CST6 (Cystatin E/M), Canis lupus

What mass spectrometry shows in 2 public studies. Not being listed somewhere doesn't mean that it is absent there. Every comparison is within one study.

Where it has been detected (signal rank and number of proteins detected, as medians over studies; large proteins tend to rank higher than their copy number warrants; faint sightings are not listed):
cerebrospinal fluid — #180 of 1000 (1 study)

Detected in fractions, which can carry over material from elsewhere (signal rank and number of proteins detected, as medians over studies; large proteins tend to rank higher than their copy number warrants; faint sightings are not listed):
cerebrospinal fluid, depleted of abundant proteins — #110 of 1100 (1 study)
cerebrospinal fluid, SEC fraction 4 — #200 of 1100 (1 study)
cerebrospinal fluid, extracellular vesicles — #230 of 1300 (1 study)
cerebrospinal fluid, SEC fraction 5 — #350 of 1200 (1 study)

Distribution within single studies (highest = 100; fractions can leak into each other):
fractions of cerebrospinal fluid: depleted of abundant proteins 100, whole 47, SEC fraction 4 33, extracellular vesicles 32, down to SEC fraction 5 6

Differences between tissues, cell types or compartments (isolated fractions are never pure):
gastrointestinal mucus from dogs; duodenum vs stomach: quantified only in Stomach (n=2)